Proteins co-purified with His-tagged human HTRA2 from pig retina homogenate compared with Ni-NTA beads alone

HTRA2 is a serine protease of the mitochondrial intermembrane space. It helps maintain mitochondrial protein quality, and when released into the cytosol it promotes apoptosis. Loss of its activity causes neurodegeneration. Here, recombinant HTRA2 carrying a histidine tag was added to homogenized domestic pig retina and left overnight in the cold, then captured with its binding partners on nickel-NTA magnetic beads; the control was the same homogenate with beads but no added HTRA2.

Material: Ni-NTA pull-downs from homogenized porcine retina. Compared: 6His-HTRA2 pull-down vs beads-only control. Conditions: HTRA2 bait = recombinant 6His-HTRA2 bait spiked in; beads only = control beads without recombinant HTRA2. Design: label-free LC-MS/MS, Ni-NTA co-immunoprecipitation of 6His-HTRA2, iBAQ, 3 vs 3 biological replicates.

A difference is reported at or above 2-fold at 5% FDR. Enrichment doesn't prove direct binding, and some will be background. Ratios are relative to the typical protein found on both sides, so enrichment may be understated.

Of 705 proteins tested, 18 were enriched.

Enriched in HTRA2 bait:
gene	accession	protein	organism	factor	same_direction_in
NCKAP1	Q9Y2A7	Nck-associated protein 1	Homo sapiens	8.6-fold	3/3
GNL1	P36915	Guanine nucleotide-binding protein-like 1	Homo sapiens	7.7-fold	3/3
KHDRBS1	Q07666	KH domain-containing, RNA-binding, signal transduction-associated protein 1	Homo sapiens	6.7-fold	3/3
HAGH	Q16775	Hydroxyacylglutathione hydrolase, mitochondrial	Homo sapiens	4.8-fold	3/3
CS	P00889	Citrate synthase, mitochondrial	Sus scrofa	4.6-fold	3/3
MAPK1	P28482	Mitogen-activated protein kinase 1	Homo sapiens	4.2-fold	3/3
RPS12	P46405	Small ribosomal subunit protein eS12	Sus scrofa	3.2-fold	3/3
AP3D1	O14617	AP-3 complex subunit delta-1	Homo sapiens	2.9-fold	3/3
ZNF706	Q9Y5V0	Zinc finger protein 706	Homo sapiens	2.6-fold	3/3

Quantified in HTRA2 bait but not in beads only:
gene_name	accession	protein_name	replicates_detected
EIF2S3/EIF2S3B	P41091	Eukaryotic translation initiation factor 2 subunit 3	3/3
AUH	Q13825	Methylglutaconyl-CoA hydratase, mitochondrial	3/3
SYN2	Q92777	Synapsin-2	3/3
GLO1	Q04760	Lactoylglutathione lyase	3/3
GDI1	P31150	Rab GDP dissociation inhibitor alpha	3/3
PTGES3	Q15185	Prostaglandin E synthase 3	3/3
DNAJA3	Q96EY1	DnaJ homolog subfamily A member 3, mitochondrial	3/3
PACS1	Q6VY07	Phosphofurin acidic cluster sorting protein 1	3/3
SEC13	P55735	Protein SEC13 homolog	3/3

The proteins captured with the bait are a mix of mitochondrial matrix enzymes such as citrate synthase, AUH, HAGH and DNAJA3, and cytoplasmic trafficking and signalling proteins such as AP3D1, SEC13, GDI1, PACS1, NCKAP1 and MAPK1, along with the synaptic vesicle protein synapsin-2. Because the bait was added to a whole-tissue lysate, some of these associations may form only after compartments are broken open and need not occur in intact cells.